**Os02g0290600 Os02g0290600 protein in Oryza sativa**

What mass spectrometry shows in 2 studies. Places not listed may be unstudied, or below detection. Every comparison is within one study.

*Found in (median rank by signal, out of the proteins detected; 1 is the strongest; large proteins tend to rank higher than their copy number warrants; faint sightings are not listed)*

* shoot (Oryza sativa with Rhizoctonia solani); #1500 of 4300 (1 study)
* shoot; #2100 of 4300 (1 study)
* seedling; #2700 of 4200 (1 study)